## Bacillus subtilis ylxF, FlaA locus 22.9 kDa protein

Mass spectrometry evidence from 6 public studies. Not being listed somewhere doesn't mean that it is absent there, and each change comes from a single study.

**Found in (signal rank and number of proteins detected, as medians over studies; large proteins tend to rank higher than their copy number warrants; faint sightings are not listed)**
* cultured cells: rank 580 of 1600 (3 studies, 480 to 1300)
* pellicle biofilm: rank 1300 of 2500 (1 study)

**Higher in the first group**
* cytosolic fraction of Bacillus subtilis 168 carrying pRAG3::isaA grown in LB medium; subtilin-induced IsaA production (2 h) vs non-induced: quantified only in IsaA induced (n=3)
* Bacillus subtilis PY79 wild-type cells; 3% ethanol (60 min) vs untreated: 1.5-fold (n=3)
* Bacillus subtilis 168 cells grown in LB; transition phase vs late exponential phase, wild type: 1.7-fold (n=4)
* Bacillus subtilis 168 cells grown in LB; transition phase vs late exponential phase, ymcA deletion: 1.6-fold (n=4)

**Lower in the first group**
* Bacillus subtilis 168 cells grown in LB; ymcA deletion vs wild type, late exponential phase: 2-fold (n=4)
* pellicle biofilm of Bacillus subtilis NCIB 3610; 20 h vs 8 h of biofilm growth: 1.8-fold (n=3)